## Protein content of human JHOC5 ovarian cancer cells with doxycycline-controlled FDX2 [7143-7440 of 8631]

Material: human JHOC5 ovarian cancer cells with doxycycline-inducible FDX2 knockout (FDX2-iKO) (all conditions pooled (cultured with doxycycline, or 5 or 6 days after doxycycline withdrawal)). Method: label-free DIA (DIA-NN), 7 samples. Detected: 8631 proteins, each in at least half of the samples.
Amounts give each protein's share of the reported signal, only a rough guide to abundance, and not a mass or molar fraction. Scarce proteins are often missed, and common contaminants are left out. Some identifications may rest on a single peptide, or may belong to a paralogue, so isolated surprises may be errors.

MLXIP (MLX-interacting protein): 3.9 ppm; SNRNP48 (U11/U12 small nuclear ribonucleoprotein 48 kDa protein): 3.9 ppm; CPM (Carboxypeptidase M): 3.9 ppm; PHLDB3 (Pleckstrin homology-like domain family B member 3): 3.9 ppm; MND1 (Meiotic nuclear division protein 1 homolog): 3.9 ppm; RMND5B (E3 ubiquitin-protein transferase RMND5B): 3.9 ppm; MBTPS1 (Membrane-bound transcription factor site-1 protease): 3.9 ppm; CDC25C (M-phase inducer phosphatase 3): 3.9 ppm; NSMAF (Protein FAN): 3.9 ppm; LMBR1L/LMBR1 (Protein LMBR1L): 3.9 ppm; UST (Uronyl 2-sulfotransferase): 3.9 ppm; ZBTB43 (Zinc finger and BTB domain-containing protein 43): 3.9 ppm; SPIN4 (Spindlin-4): 3.9 ppm; KDM6A (Lysine-specific demethylase 6A): 3.9 ppm; FANCG (Fanconi anemia group G protein): 3.9 ppm; IQCB1 (IQ calmodulin-binding motif-containing protein 1): 3.9 ppm; PHC1 (Polyhomeotic-like protein 1): 3.9 ppm; JOSD1 (Josephin-1): 3.9 ppm, found in 6 of 7; SLAIN1 (SLAIN motif-containing protein 1): 3.9 ppm; RALGAPA1 (Ral GTPase-activating protein subunit alpha-1): 3.9 ppm; FBXL4 (F-box/LRR-repeat protein 4): 3.9 ppm; PRKD3 (Serine/threonine-protein kinase D3): 3.9 ppm; SPOCK1 (Testican-1): 3.9 ppm; OBI1 (ORC ubiquitin ligase 1): 3.9 ppm, found in 6 of 7; NTHL1 (Endonuclease III-like protein 1): 3.9 ppm, found in 6 of 7; ARHGEF4 (Rho guanine nucleotide exchange factor 4): 3.9 ppm; PLD1 (Phospholipase D1): 3.9 ppm; KCTD12 (BTB/POZ domain-containing protein KCTD12): 3.9 ppm, found in 6 of 7.
TSC22D1 (TSC22 domain family protein 1): 3.8 ppm; OCC1 (Overexpressed in colon carcinoma 1 protein): 3.8 ppm; PARP16 (Protein mono-ADP-ribosyltransferase PARP16): 3.8 ppm; CAAP1 (Caspase activity and apoptosis inhibitor 1): 3.8 ppm; PPP1R15B (Protein phosphatase 1 regulatory subunit 15B): 3.8 ppm; AUH (Methylglutaconyl-CoA hydratase, mitochondrial): 3.8 ppm; BBS2 (BBSome complex member BBS2): 3.8 ppm; NEIL2 (Endonuclease 8-like 2): 3.8 ppm; MID1IP1 (Mid1-interacting protein 1): 3.8 ppm; NEK3 (Serine/threonine-protein kinase Nek3): 3.8 ppm; ARID4A (AT-rich interactive domain-containing protein 4A): 3.8 ppm; RERE (Arginine-glutamic acid dipeptide repeats protein): 3.8 ppm; MINDY2 (Ubiquitin carboxyl-terminal hydrolase MINDY-2): 3.8 ppm; PCDHGB1 (Protocadherin gamma-B1): 3.8 ppm; PXDC1 (PX domain-containing protein 1): 3.8 ppm; LSM11 (U7 snRNA-associated Sm-like protein LSm11): 3.8 ppm; IGFBP6 (Insulin-like growth factor-binding protein 6): 3.8 ppm; PMS2P11 (Putative postmeiotic segregation increased 2-like protein 11): 3.8 ppm; ZCCHC2 (Zinc finger CCHC domain-containing protein 2): 3.8 ppm, found in 4 of 7; PCBP4 (Poly(rC)-binding protein 4): 3.8 ppm; ZBTB33 (Transcriptional regulator Kaiso): 3.8 ppm; ESRRA (Steroid hormone receptor ERR1): 3.8 ppm; MEF2A (Myocyte-specific enhancer factor 2A): 3.8 ppm; SERPINI1 (Neuroserpin): 3.8 ppm; MTRFR (Mitochondrial translation release factor in rescue): 3.8 ppm, found in 6 of 7; ZIC2 (Zinc finger protein ZIC 2): 3.8 ppm; ZNF131 (Zinc finger protein 131): 3.8 ppm; RYBP (RING1 and YY1-binding protein): 3.8 ppm.
TEAD4 (Transcriptional enhancer factor TEF-3): 3.8 ppm; MORC4 (MORC family CW-type zinc finger protein 4): 3.8 ppm; VDR (Vitamin D3 receptor): 3.8 ppm; SLC25A38 (Mitochondrial glycine transporter): 3.8 ppm; NAV3 (Neuron navigator 3): 3.8 ppm; LRMDA (Leucine-rich melanocyte differentiation-associated protein): 3.8 ppm; SLBP (Histone RNA hairpin-binding protein): 3.7 ppm; MED31 (Mediator of RNA polymerase II transcription subunit 31): 3.7 ppm; CTBS (Di-N-acetylchitobiase): 3.7 ppm; TMEM14C (Transmembrane protein 14C): 3.7 ppm; MFSD9 (Major facilitator superfamily domain-containing protein 9): 3.7 ppm; SHQ1 (Protein SHQ1 homolog): 3.7 ppm; ANKS3 (Ankyrin repeat and SAM domain-containing protein 3): 3.7 ppm; PEX6 (Peroxisomal ATPase PEX6): 3.7 ppm; SPRED2 (Sprouty-related, EVH1 domain-containing protein 2): 3.7 ppm; ARSB (Arylsulfatase B): 3.7 ppm; CEP89 (Centrosomal protein of 89 kDa): 3.7 ppm; TRPS1 (Zinc finger transcription factor Trps1): 3.7 ppm; AP5S1 (AP-5 complex subunit sigma-1): 3.7 ppm; SLC25A26 (Mitochondrial S-adenosylmethionine carrier protein): 3.7 ppm; ACTMAP (Actin maturation protease): 3.7 ppm; PCSK5 (Proprotein convertase subtilisin/kexin type 5): 3.7 ppm; SUSD5 (Sushi domain-containing protein 5): 3.7 ppm; MARF1 (Meiosis regulator and mRNA stability factor 1): 3.7 ppm; DPH6 (Diphthine--ammonia ligase): 3.7 ppm; BCOR (BCL-6 corepressor): 3.7 ppm; CMTM4 (CKLF-like MARVEL transmembrane domain-containing protein 4): 3.7 ppm; JADE2 (E3 ubiquitin-protein ligase Jade-2): 3.7 ppm.
AKNA (Microtubule organization protein AKNA): 3.7 ppm; FRMD5 (FERM domain-containing protein 5): 3.7 ppm; RC3H2 (Roquin-2): 3.7 ppm; CNOT6 (CCR4-NOT transcription complex subunit 6): 3.7 ppm; RAPGEF2 (Rap guanine nucleotide exchange factor 2): 3.7 ppm; HOMER3 (Homer protein homolog 3): 3.7 ppm; RTN4R (Reticulon-4 receptor): 3.7 ppm; PPP2R3A (Serine/threonine-protein phosphatase 2A regulatory subunit B'' subunit alpha): 3.7 ppm; R3HCC1L (Coiled-coil domain-containing protein R3HCC1L): 3.7 ppm; SPIRE1 (Protein spire homolog 1): 3.7 ppm; CCNG1 (Cyclin-G1): 3.7 ppm, found in 6 of 7; ZCCHC14 (Zinc finger CCHC domain-containing protein 14): 3.7 ppm; PRDM2 (PR domain zinc finger protein 2): 3.7 ppm; CRCP (DNA-directed RNA polymerase III subunit RPC9): 3.7 ppm; TBXAS1 (Thromboxane-A synthase): 3.7 ppm; PIK3C2B (Phosphatidylinositol 4-phosphate 3-kinase C2 domain-containing subunit beta): 3.6 ppm; PCNX1 (Pecanex-like protein 1): 3.6 ppm; TSC22D4 (TSC22 domain family protein 4): 3.6 ppm; TMEM127 (Transmembrane protein 127): 3.6 ppm; FMNL1 (Formin-like protein 1): 3.6 ppm; GJC1 (Gap junction gamma-1 protein): 3.6 ppm; RHOQ (Rho-related GTP-binding protein RhoQ): 3.6 ppm; RXYLT1 (Ribitol-5-phosphate xylosyltransferase 1): 3.6 ppm; DUSP10 (Dual specificity protein phosphatase 10): 3.6 ppm; SLC35D2 (Nucleotide sugar transporter SLC35D2): 3.6 ppm; PLD2 (Phospholipase D2): 3.6 ppm; MTCL2 (Microtubule cross-linking factor 2): 3.6 ppm; FBXO27 (F-box only protein 27): 3.6 ppm.
BMPR1A (Bone morphogenetic protein receptor type-1A): 3.6 ppm; ANKIB1 (Ankyrin repeat and IBR domain-containing protein 1): 3.6 ppm; ADCK1 (AarF domain-containing protein kinase 1): 3.6 ppm; GPR39 (G-protein coupled receptor 39): 3.6 ppm; CNNM2 (Metal transporter CNNM2): 3.6 ppm; AGFG2 (Arf-GAP domain and FG repeat-containing protein 2): 3.6 ppm; LYRM1 (LYR motif-containing protein 1): 3.6 ppm, found in 6 of 7; TMEM106C (Transmembrane protein 106C): 3.6 ppm; F8A1 (40-kDa huntingtin-associated protein): 3.6 ppm; DMXL2 (DmX-like protein 2): 3.6 ppm; KLF10 (Krueppel-like factor 10): 3.6 ppm; CEP76 (Centrosomal protein of 76 kDa): 3.6 ppm; MATN2 (Matrilin-2): 3.6 ppm, found in 5 of 7; GMIP (GEM-interacting protein): 3.6 ppm; SSBP3 (Single-stranded DNA-binding protein 3): 3.5 ppm; ZNF446 (Zinc finger protein 446): 3.5 ppm; TTC12 (Tetratricopeptide repeat protein 12): 3.5 ppm; MTMR10 (Myotubularin-related protein 10): 3.5 ppm; NTAQ1 (Protein N-terminal glutamine amidohydrolase): 3.5 ppm; DZIP3 (E3 ubiquitin-protein ligase DZIP3): 3.5 ppm; TATDN2 (3'-5' RNA nuclease TATDN2): 3.5 ppm; SLC25A51 (Mitochondrial nicotinamide adenine dinucleotide transporter SLC25A51): 3.5 ppm; C2CD2 (C2 domain-containing protein 2): 3.5 ppm; MITF (Microphthalmia-associated transcription factor): 3.5 ppm; ATXN7 (Ataxin-7): 3.5 ppm; HPSE (Heparanase): 3.5 ppm; XDH (Xanthine dehydrogenase/oxidase): 3.5 ppm, found in 6 of 7; RFWD3 (E3 ubiquitin-protein ligase RFWD3): 3.5 ppm.
BMPR2 (Bone morphogenetic protein receptor type-2): 3.5 ppm; ALMS1 (Centrosome-associated protein ALMS1): 3.5 ppm; SNAPC4 (snRNA-activating protein complex subunit 4): 3.5 ppm; CLCN6 (H(+)/Cl(-) exchange transporter 6): 3.5 ppm; ZNF830 (Zinc finger protein 830): 3.5 ppm; KDM4B (Lysine-specific demethylase 4B): 3.5 ppm; KITLG (Kit ligand): 3.5 ppm; EEIG2 (EEIG family member 2): 3.5 ppm; KLHDC10 (Kelch domain-containing protein 10): 3.5 ppm; ZNF335 (Zinc finger protein 335): 3.5 ppm; POLH (DNA polymerase eta): 3.5 ppm; YJU2B (Probable splicing factor YJU2B): 3.5 ppm; RNF146 (E3 ubiquitin-protein ligase RNF146): 3.5 ppm; MAST2 (Microtubule-associated serine/threonine-protein kinase 2): 3.5 ppm; SH2B3 (SH2B adapter protein 3): 3.5 ppm; AMBRA1 (Activating molecule in BECN1-regulated autophagy protein 1): 3.5 ppm; GSTCD (Glutathione S-transferase C-terminal domain-containing protein): 3.5 ppm; CNTROB (Centrobin): 3.5 ppm; COL13A1 (Collagen alpha-1(XIII) chain): 3.5 ppm, found in 5 of 7; FGFR4 (Fibroblast growth factor receptor 4): 3.5 ppm, found in 4 of 7; MAP2K7 (Dual specificity mitogen-activated protein kinase kinase 7): 3.5 ppm; PIK3CD (Phosphatidylinositol 4,5-bisphosphate 3-kinase catalytic subunit delta isoform): 3.5 ppm; ARF3 (ADP-ribosylation factor 3): 3.5 ppm; CHST10 (Carbohydrate sulfotransferase 10): 3.4 ppm; SLC6A15 (Sodium-dependent neutral amino acid transporter B(0)AT2): 3.4 ppm; N4BP1 (NEDD4-binding protein 1): 3.4 ppm; MBD4 (Methyl-CpG-binding domain protein 4): 3.4 ppm; SOX9 (Transcription factor SOX-9): 3.4 ppm, found in 5 of 7.
RFX2 (DNA-binding protein RFX2): 3.4 ppm; CCDC71L (Coiled-coil domain-containing protein 71L): 3.4 ppm; ACTG2 (Actin, gamma-enteric smooth muscle): 3.4 ppm; PLPP4 (Phospholipid phosphatase 4): 3.4 ppm; SESN1 (Sestrin-1): 3.4 ppm; MTRF1 (Peptide chain release factor 1, mitochondrial): 3.4 ppm; FKTN (Ribitol-5-phosphate transferase FKTN): 3.4 ppm; NUDT14 (Uridine diphosphate glucose pyrophosphatase NUDT14): 3.4 ppm; NET1 (Neuroepithelial cell-transforming gene 1 protein): 3.4 ppm, found in 5 of 7; ICE1 (Little elongation complex subunit 1): 3.4 ppm; PRADC1 (Protease-associated domain-containing protein 1): 3.4 ppm; SNX10 (Sorting nexin-10): 3.4 ppm; SESTD1 (SEC14 domain and spectrin repeat-containing protein 1): 3.4 ppm; CA5B (Carbonic anhydrase 5B, mitochondrial): 3.4 ppm, found in 6 of 7; FAM117B (Protein FAM117B): 3.4 ppm; TRPM4 (Transient receptor potential cation channel subfamily M member 4): 3.4 ppm; ITGB8 (Integrin beta-8): 3.4 ppm; FZR1 (Fizzy-related protein homolog): 3.4 ppm; PUS10 (tRNA pseudouridine synthase Pus10): 3.4 ppm; ATAD5 (ATPase family AAA domain-containing protein 5): 3.4 ppm; EXO1 (Exonuclease 1): 3.4 ppm, found in 4 of 7; TMEM135 (Transmembrane protein 135): 3.4 ppm; CHIC2 (Cysteine-rich hydrophobic domain-containing protein 2): 3.4 ppm; FBXO44 (F-box only protein 44): 3.4 ppm; EXTL3 (Exostosin-like 3): 3.4 ppm; MAF1 (Repressor of RNA polymerase III transcription MAF1 homolog): 3.4 ppm; STEAP1 (STEAP1 protein): 3.4 ppm; NKAPD1 (Uncharacterized protein NKAPD1): 3.4 ppm.
SNUPN (Snurportin-1): 3.4 ppm; TMEM184B (Transmembrane protein 184B): 3.4 ppm; CGRRF1 (Cell growth regulator with RING finger domain protein 1): 3.4 ppm; ASB3 (Ankyrin repeat and SOCS box protein 3): 3.4 ppm; C1orf43 (Protein C1orf43): 3.4 ppm; USP20 (Ubiquitin carboxyl-terminal hydrolase 20): 3.4 ppm; NIN (Ninein): 3.4 ppm; LIX1L (LIX1-like protein): 3.4 ppm; TENT2 (Poly(A) RNA polymerase GLD2): 3.3 ppm; WDTC1 (WD and tetratricopeptide repeats protein 1): 3.3 ppm, found in 5 of 7; RNF130 (E3 ubiquitin-protein ligase RNF130): 3.3 ppm; SMIM8 (Small integral membrane protein 8): 3.3 ppm; SATB1 (DNA-binding protein SATB1): 3.3 ppm; TEC (Tyrosine-protein kinase Tec): 3.3 ppm; IQSEC1 (IQ motif and SEC7 domain-containing protein 1): 3.3 ppm; MLH3 (DNA mismatch repair protein Mlh3): 3.3 ppm; NUDT7 (Peroxisomal coenzyme A diphosphatase NUDT7): 3.3 ppm; TFAP4 (Transcription factor AP-4): 3.3 ppm; MINDY3 (Ubiquitin carboxyl-terminal hydrolase MINDY-3): 3.3 ppm; PEX10 (Peroxisome biogenesis factor 10): 3.3 ppm; KLF5 (Krueppel-like factor 5): 3.3 ppm; LYSMD2 (LysM and putative peptidoglycan-binding domain-containing protein 2): 3.3 ppm; RHPN1 (Rhophilin-1): 3.3 ppm; UNC13B (Protein unc-13 homolog B): 3.3 ppm; ENTPD4 (Ectonucleoside triphosphate diphosphohydrolase 4): 3.3 ppm; AGGF1 (Angiogenic factor with G patch and FHA domains 1): 3.3 ppm; RNF121 (E3 ubiquitin ligase RNF121): 3.3 ppm; MPV17L2 (Mpv17-like protein 2): 3.3 ppm.
ING1 (Inhibitor of growth protein 1): 3.3 ppm; CEP44 (Centrosomal protein of 44 kDa): 3.3 ppm, found in 6 of 7; MSANTD3 (Myb/SANT-like DNA-binding domain-containing protein 3): 3.3 ppm; CEP164 (Centrosomal protein of 164 kDa): 3.3 ppm; ICA1 (Islet cell autoantigen 1): 3.3 ppm; CDR2L (Cerebellar degeneration-related protein 2-like): 3.3 ppm; KIF15 (Kinesin-like protein KIF15): 3.3 ppm; ZBTB44 (Zinc finger and BTB domain-containing protein 44): 3.3 ppm, found in 5 of 7; SFMBT1 (Scm-like with four MBT domains protein 1): 3.3 ppm; NXPE3 (NXPE family member 3): 3.3 ppm; NUDT6 (Nucleoside diphosphate-linked moiety X motif 6): 3.3 ppm; SLC8B1 (Mitochondrial sodium/calcium exchanger protein): 3.3 ppm, found in 6 of 7; KCNAB2 (Voltage-gated potassium channel subunit beta-2): 3.3 ppm; MILR1 (Allergin-1): 3.3 ppm, found in 6 of 7; CLEC4E (C-type lectin domain family 4 member E): 3.3 ppm; SHFL (Shiftless antiviral inhibitor of ribosomal frameshifting protein): 3.3 ppm; CHD9 (Chromodomain-helicase-DNA-binding protein 9): 3.3 ppm; ARHGAP32 (Rho GTPase-activating protein 32): 3.3 ppm; RAD51B (DNA repair protein RAD51 homolog 2): 3.3 ppm; NAT1 (Arylamine N-acetyltransferase 1): 3.3 ppm; SGO1 (Shugoshin 1): 3.3 ppm, found in 5 of 7; GRAMD4 (GRAM domain-containing protein 4): 3.3 ppm; ZBED4 (Zinc finger BED domain-containing protein 4): 3.3 ppm; PACS2 (Phosphofurin acidic cluster sorting protein 2): 3.3 ppm; PKIB (cAMP-dependent protein kinase inhibitor beta): 3.3 ppm; CDC37L1 (Hsp90 co-chaperone Cdc37-like 1): 3.2 ppm; CPA6 (Carboxypeptidase A6): 3.2 ppm; GABRP (Gamma-aminobutyric acid receptor subunit pi): 3.2 ppm.
ZEB1 (Zinc finger E-box-binding homeobox 1): 3.2 ppm; BOLA3 (BolA-like protein 3): 3.2 ppm; OGFOD2 (2-oxoglutarate and iron-dependent oxygenase domain-containing protein 2): 3.2 ppm; BLTP3B (Bridge-like lipid transfer protein family member 3B): 3.2 ppm; TRAPPC10 (Trafficking protein particle complex subunit 10): 3.2 ppm; PIEZO1 (Piezo-type mechanosensitive ion channel component 1): 3.2 ppm; NEK4 (Serine/threonine-protein kinase Nek4): 3.2 ppm; STARD13 (StAR-related lipid transfer protein 13): 3.2 ppm; TAOK3 (Serine/threonine-protein kinase TAO3): 3.2 ppm; OLAH (S-acyl fatty acid synthase thioesterase, medium chain): 3.2 ppm, found in 5 of 7; ADAT3 (Probable inactive tRNA-specific adenosine deaminase-like protein 3): 3.2 ppm; TRAF3IP2 (E3 ubiquitin ligase TRAF3IP2): 3.2 ppm; DIS3L (DIS3-like exonuclease 1): 3.2 ppm; SLC66A2 (Solute carrier family 66 member 2): 3.2 ppm; FAM193B (Protein FAM193B): 3.2 ppm; DENND3 (DENN domain-containing protein 3): 3.2 ppm; DCAF15 (DDB1- and CUL4-associated factor 15): 3.2 ppm; CDAN1 (Codanin-1): 3.2 ppm; PNPLA2 (Patatin-like phospholipase domain-containing protein 2): 3.2 ppm; NBEAL2 (Neurobeachin-like protein 2): 3.2 ppm; RHBDF1 (Inactive rhomboid protein 1): 3.2 ppm; CCDC77 (Coiled-coil domain-containing protein 77): 3.2 ppm, found in 5 of 7; PAM (Peptidyl-glycine alpha-amidating monooxygenase): 3.2 ppm; FRMD4A (FERM domain-containing protein 4A): 3.2 ppm; FCHSD2 (F-BAR and double SH3 domains protein 2): 3.2 ppm; TRPM7 (Transient receptor potential cation channel subfamily M member 7): 3.2 ppm; TULP3 (Tubby-related protein 3): 3.2 ppm; HMBOX1 (Homeobox-containing protein 1): 3.2 ppm.
VPS13B (Intermembrane lipid transfer protein VPS13B): 3.2 ppm; L1RE1 (LINE-1 retrotransposable element ORF1 protein): 3.2 ppm; AMOT (Angiomotin): 3.1 ppm; HDAC8 (Histone deacetylase 8): 3.1 ppm; RAP2A (Ras-related protein Rap-2a): 3.1 ppm; MANBA (Beta-mannosidase): 3.1 ppm; PPM1D (Protein phosphatase 1D): 3.1 ppm; ZNF146 (Zinc finger protein OZF): 3.1 ppm; EDRF1 (Erythroid differentiation-related factor 1): 3.1 ppm; ZNF121 (Zinc finger protein 121): 3.1 ppm, found in 6 of 7; TMEM102 (Transmembrane protein 102): 3.1 ppm; DCAF5 (DDB1- and CUL4-associated factor 5): 3.1 ppm; TRAPPC9 (Trafficking protein particle complex subunit 9): 3.1 ppm; TM2D3 (TM2 domain-containing protein 3): 3.1 ppm; ATP7A (Copper-transporting ATPase 1): 3.1 ppm; NAA11 (N-alpha-acetyltransferase 11): 3.1 ppm; ROBO1 (Roundabout homolog 1): 3.1 ppm; USP6NL (USP6 N-terminal-like protein): 3.1 ppm.